== Rattus norvegicus Membrane-associated guanylate kinase, WW and PDZ domain-containing protein 2 (Magi2) ==

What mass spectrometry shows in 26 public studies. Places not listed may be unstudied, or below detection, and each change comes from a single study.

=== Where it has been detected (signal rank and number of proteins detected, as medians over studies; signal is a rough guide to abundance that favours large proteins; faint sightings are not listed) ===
• glomerulus [#1300 of 6200 (1 study)]
• frontal cortex [#1300 of 5800 (2 studies, 1200 to 1500)]
• lung [#950 of 2700 (1 study)]
• lateral septum [#1100 of 3800 (1 study)]
• nucleus accumbens [#1600 of 5900 (2 studies, 1100 to 2200)]
• medial prefrontal cortex [#1500 of 4500 (1 study)]
• spleen [#1300 of 2600 (1 study)]
• spinal cord [#2200 of 6200 (3 studies, 1800 to 2300)]
• medial amygdala [#1900 of 4500 (1 study)]
• hippocampus [#2000 of 4800 (5 studies, 1500 to 2300)]
• cerebellar white matter [#2600 of 4900 (1 study)]
• trigeminal ganglion [#2600 of 4800 (1 study)]
• cerebellum molecular layer [#2800 of 5100 (1 study)]
• neocortex [#2300 of 3300 (1 study)]
• brain [#2500 of 3900 (3 studies, 2200 to 3400)]
• neurointermediate lobe of pituitary [#3600 of 7400 (2 studies, 3200 to 4000)]
• cortical neurons [#3000 of 4700 (1 study)]
• kidney tubules [#4000 of 5900 (1 study)]
• kidney [#4900 of 7600 (2 studies, 4800 to 4900)]

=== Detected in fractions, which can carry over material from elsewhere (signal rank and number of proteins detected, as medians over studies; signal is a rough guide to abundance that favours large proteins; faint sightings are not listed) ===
• frontal cortex, synaptosomes [#1400 of 6700 (1 study)]
• hippocampus, synaptoneurosomes [#1000 of 3800 (1 study)]

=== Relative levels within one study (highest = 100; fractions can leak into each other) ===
• lung 100, spleen 54, brain 23, testis 7

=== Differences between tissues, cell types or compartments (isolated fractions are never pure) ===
• Rattus norvegicus | kidney vs lung | 16× lower (n=8, technical repeats)
• Rattus norvegicus | tubules vs glomeruli, after ex vivo perifusion | 15× lower (n=3)